Mus musculus Ca14 (Carbonic anhydrase 14)

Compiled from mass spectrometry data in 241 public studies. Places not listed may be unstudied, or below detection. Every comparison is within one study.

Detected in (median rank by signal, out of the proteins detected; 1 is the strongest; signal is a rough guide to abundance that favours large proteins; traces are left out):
- kidney tubules [rank 440 of 6100 (2 studies, 290 to 580)]
- neural retina [rank 810 of 6200 (2 studies, 460 to 1200)]
- GT1-7 cells [rank 670 of 4200 (1 study)]
- cancer-associated fibroblasts [rank 800 of 5500 (1 study)]
- retina [rank 670 of 3100 (15 studies, middle half 510 to 890)]
- right ventricle [rank 1200 of 4800 (2 studies, 990 to 1400)]
- brain endothelial cells [rank 1200 of 4300 (5 studies, 940 to 2400)]
- oocytes [rank 1200 of 3600 (3 studies, 630 to 1200)]
- corpus callosum [rank 1400 of 5100 (2 studies, 770 to 2100)]
- left ventricle [rank 1500 of 4800 (3 studies, 1100 to 2100)]
- spinal cord [rank 1300 of 3500 (3 studies, 800 to 2400)]
- kidney [rank 1600 of 5100 (25 studies, middle half 1200 to 2300)]
- posterior presomitic mesoderm [rank 2000 of 7400 (1 study)]
- cortex [rank 2100 of 6700 (1 study)]
- hepatocytes [rank 1900 of 5300 (4 studies, 560 to 3900)]
- lung [rank 2000 of 5800 (9 studies, middle half 1800 to 2800)]
- anterior presomitic mesoderm [rank 2300 of 7500 (1 study)]
- primary hepatocytes [rank 1900 of 4900 (2 studies, 990 to 2700)]
- somites [rank 2300 of 7500 (1 study)]
- liver [rank 1900 of 5300 (59 studies, middle half 1600 to 2500)]
- hypothalamus [rank 2100 of 6300 (5 studies, 1500 to 4000)]
- muscle-tendon junction [rank 1600 of 3400 (1 study)]
- full-grown oocytes [rank 1300 of 2200 (1 study)]
- cerebral cortex [rank 2200 of 6500 (4 studies, 1100 to 3300)]
- cerebellum [rank 2300 of 6500 (4 studies, 1200 to 4800)]
- heart [rank 2000 of 4600 (17 studies, middle half 1700 to 2600)]
- lens fiber cells [rank 1400 of 2300 (1 study)]
- late 2-cell embryo [rank 2200 of 5200 (2 studies, 1900 to 2500)]
- ventral tegmental area [rank 1800 of 3200 (1 study)]
- heart left ventricle [rank 2200 of 5000 (3 studies, 1200 to 2900)]
- heart infarct border zone [rank 1700 of 2900 (1 study)]
- hippocampus [rank 2400 of 5800 (15 studies, middle half 2000 to 2900)]
- lung tumor [rank 2400 of 5500 (1 study)]
- brain [rank 2500 of 6000 (25 studies, middle half 2000 to 3000)]
- MII oocytes [rank 2300 of 5200 (2 studies)]
- nucleus accumbens [rank 2500 of 5400 (1 study)]
- embryo [rank 2500 of 5400 (2 studies, 1800 to 3200)]
- circle of Willis [rank 2100 of 4000 (1 study)]
- late 1-cell embryo [rank 2500 of 5200 (2 studies, 2400 to 2600)]
- forebrain [rank 3000 of 7600 (1 study)]
- skeletal muscle [rank 2900 of 6500 (3 studies, 1800 to 3000)]
- cardiomyocytes [rank 2700 of 5800 (2 studies, 1300 to 4100)]
- glomerulus [rank 2300 of 4200 (3 studies, 1900 to 2600)]
- head [rank 2700 of 5800 (1 study)]
- liver-recruited macrophages [rank 2500 of 4600 (1 study)]
- microglia [rank 2800 of 6000 (4 studies, 2000 to 4600)]
- striatum [rank 3000 of 6700 (4 studies, 2400 to 3700)]
- brown adipose tissue [rank 2900 of 6000 (5 studies, 830 to 4000)]
- ovary [rank 3300 of 6900 (2 studies, 2500 to 4100)]
- thalamus [rank 4000 of 8800 (1 study)]
- B16 cells [rank 3300 of 5600 (1 study)]
- astrocytes [rank 3500 of 6200 (1 study)]
- sciatic nerve [rank 3800 of 7000 (3 studies, 2900 to 4500)]
- prefrontal cortex [rank 4000 of 6200 (1 study)]
- small intestine [rank 4500 of 6900 (1 study)]
- dorsal root ganglion [rank 4900 of 7900 (3 studies, 3200 to 5300)]
- stomach [rank 4900 of 7700 (1 study)]
- intestine [rank 5200 of 8000 (1 study)]

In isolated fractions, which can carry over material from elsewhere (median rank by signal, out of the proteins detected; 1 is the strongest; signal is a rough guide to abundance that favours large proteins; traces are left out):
- B16-F1R2 cells, extracellular vesicles [rank 39 of 1500 (1 study)]
- B16-F1 cells, extracellular vesicles [rank 39 of 1500 (1 study)]
- B16-F10 cells, extracellular vesicles [rank 42 of 1400 (2 studies, 36 to 47)]
- retina, membranes [rank 180 of 2600 (2 studies, 150 to 200)]
- retina outer nuclear layer, outer nuclear layer [rank 280 of 3200 (1 study)]
- brain, myelin [rank 260 of 1600 (1 study)]
- brain and spinal cord, myelin [rank 460 of 4400 (1 study)]
- GT1-7 cells, light organelle pellet [rank 500 of 3500 (1 study)]
- retina photoreceptor segments, photoreceptor segments [rank 540 of 3000 (1 study)]
- liver, membranes [rank 440 of 1600 (1 study)]
- cancer-associated fibroblasts, culture medium [rank 720 of 3400 (1 study)]
- GT1-7 cells, mitochondria [rank 890 of 3400 (1 study)]
- brain microvessels, microvascular fragments [rank 1500 of 9100 (1 study)]
- spinal cord, insoluble fraction [rank 1100 of 3800 (1 study)]
- striatum, synaptosomes [rank 2100 of 7800 (1 study)]

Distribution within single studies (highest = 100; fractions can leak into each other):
- kidney 100, brain 96, liver 57
- kidney 100, lung 41
- cerebellum 100, hippocampus 46, cerebral cortex 16
- dorsal spinal cord 100, sciatic nerve 6, dorsal root ganglion 5
- fractions of neural stem cells: nucleus 100, whole 30, cytosol 23

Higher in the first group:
- brain of C57BL/6J mice; 4 weeks vs 1 week of age: 9.5-fold (n=9)
- mouse embryonic stem cells (E14TG2a) differentiated towards epiblast-like cells; 72 h of epiblast-like cell induction vs untreated: quantified only in 72 h (n=4)
- gastrocnemius muscle of adult male mice; COX10 knockout vs wild type: 1.7-fold (n=3)
- mouse embryonic stem cell-derived gastruloids; 96 h vs 0 h: quantified only in 96 h (n=3)
- mouse embryonic stem cell-derived gastruloids; 120 h vs 0 h: quantified only in 120 h (n=3)
- kidney of C57BL/6J mice; 4 weeks vs 1 week of age: 5.6-fold (n=10)
- liver of male C57BL/6 mice; NPLC0393 vs no NPLC0393, both with CCl4: 1.7-fold (n=3)
- liver of C57BL/6J mice; 4 weeks vs 1 week of age: 3-fold (n=10)
- liver of adult mice fed a high-fat, high-fructose, high-cholesterol (HFFC) diet; arachidonic acid-rich ARASCO oil diet vs standard HFFC diet, in Faah S268D knock-in mice: 1.6-fold (n=7)
- cytoplasmic fraction of livers from 3-month-old C57BL/6 mice; p62 S351A knock-in vs p62 wild type, both with hepatocyte Atg7 knockout: 9-fold
- cytoplasmic fraction of livers from 3-month-old C57BL/6 mice; p62 T352A knock-in vs p62 wild type, both with hepatocyte Atg7 knockout: 8.5-fold
- liver of mice; long-acting glucagon analogue vs vehicle, chow diet: 2.3-fold (n=4)
- liver of mice; treadmill exercise training vs sedentary, both on a high-fat diet: 1.6-fold (n=8)
- subcutaneous white adipose tissue of male C57BL/6J mice; cold (5 °C) vs thermoneutral (30 °C), 3 weeks: 1.9-fold (n=5)
- thymus of mice; Lck knockout vs wild type: 6.6-fold (n=3)

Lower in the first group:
- blastocysts from C57BL/6J female x PWK/PhJ male mice, cultured in vitro from 8-cell embryos vs full-grown oocytes of C57BL/6J female mice; blastocyst vs full-grown oocyte: quantified only in Full-grown oocyte (n=2)
- heart tissue of mice; heterozygous Chchd10 mutant knock-in vs wild type: 2.2-fold (n=4)
- hearts of mice; AAV wild-type Rbm20 vs PBS, in wild-type mice: 1.4-fold (n=4)
- hearts of mice; Rbm20-R636Q homozygous (DCM) vs wild type, both given PBS: 1.4-fold (n=4)
- NP-40 soluble fraction of left ventricles of 14-17 week old mice; Rbm20 P635L knock-in vs wild type: 1.5-fold (n=6)
- NP-40 soluble fraction of left ventricles of 14-17 week old mice; Rbm20 R636Q knock-in vs wild type: 1.6-fold (n=6)
- kidney of adult mice; unilateral ureteral obstruction vs sham operation: quantified only in Sham (n=5)
- kidney of adult male C57BL/6 mice; sepsis-associated acute kidney injury vs sepsis without kidney injury, both 24 h after LPS: 1.6-fold (n=6)
- mitochondria isolated from liver of adult C3H/HeJ mice; DEN-induced tumor vs saline-treated liver: 1.5-fold (n=8)
- mitochondria isolated from liver of adult C3H/HeJ mice; DEN-induced tumor vs nontumor tissue of DEN-treated mice: 2.2-fold (n=9)
- liver of BALB/c nude mice; SEKI melanoma xenograft cachexia vs tumour-free controls, males: 1.4-fold (n=2)
- liver of mice; CDAHFD vs regular chow: 1.8-fold (n=6)
- liver of male C57BL/6 mice; CCl4 vs olive oil control: 1.8-fold (n=3)
- liver of mice; HPRT1 DsiRNA lipid nanoparticles vs no lipid nanoparticles, wild type: 2.5-fold (n=3)
- liver of adult male C57BL/6J mice; high-fat diet vs normal chow diet: 1.8-fold (n=2)
- livers of adult female mice after 24 h fasting; hepatocyte Tsc1 knockout with RagA GTP vs wild type: 1.7-fold (n=4)
- liver of mice; advanced NASH (fibrotic) vs normal: 2.5-fold (n=8)
- liver of aged male C57BL/6J mice; polypharmacy vs untreated control: 3.2-fold (n=8)
- liver of mice; liver-specific Lonp1 knockout vs wild type: 3.7-fold (n=3)
- cytoplasmic fraction of livers from 3-month-old C57BL/6 mice; hepatocyte-specific Atg7 knockout vs control: 14-fold
- cytoplasmic fraction of livers from 3-month-old C57BL/6 mice; hepatocyte Atg7 knockout with p62 S351A vs control: 2.4-fold
- liver of adult male CD2F1 mice; C26 tumour-bearing cachexia vs PBS control, both vehicle-treated: 1.9-fold (n=4)
- liver of mice; with gut microbiota vs germ-free, both fed high oleic safflower oil diet: 1.5-fold (n=5)
- liver of mice; high-fat diet vs normal chow diet: 1.8-fold (n=8)
- lung of adult C57BL/6J mice; bleomycin (21 days) vs PBS, in wild type: 1.4-fold (n=3)
- allograft tumors of mouse melanoma cells grown in C57BL/6 mice; Ndufs4 knockout vs non-targeting control: 1.5-fold (n=4)
- right ventricle of mice; Pkp2 conditional knockout vs control: 1.5-fold (n=5)
- right ventricle of adult mice; high-fat diet, L-NAME and chronic hypoxia vs standard chow diet: 1.7-fold (n=4)
- right ventricle of adult mice; chronic hypoxia vs standard chow diet (normoxia): 1.7-fold (n=4)

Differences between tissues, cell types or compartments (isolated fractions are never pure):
- Mus musculus; brain capillary fraction vs whole brain lysate: 4.6-fold higher (n=4)
- Mus musculus; dorsal spinal cord vs dorsal root ganglia: 21-fold higher (n=6)
- hepatocytes sorted by CD73 and E-cadherin from mouse liver; lobule layer 8 vs lobule layer 1: 2.7-fold higher (n=5)
- Mus musculus; liver vs brain: 1.7-fold lower (n=2)
- Mus musculus; liver vs brain: 1.3-fold higher (n=2)
- Mus musculus; lung vs kidney: 2.6-fold lower (n=3)
- mouse neural stem cells; nucleus vs whole cell input: 3.2-fold higher (n=4)
- mouse neural stem cells; nucleus vs cytosol: 4.4-fold higher (n=4)
- Mus musculus; outer nuclear layer vs photoreceptor segments, in control mice: 1.8-fold higher (n=6)

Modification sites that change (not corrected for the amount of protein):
- S325 phosphorylation (Q9WVT6): hippocampus of adult male C57BL/6N mice; pilocarpine-induced status epilepticus vs mock treatment, both 24 h after, diazepam given to both: 1.4-fold lower (n=4)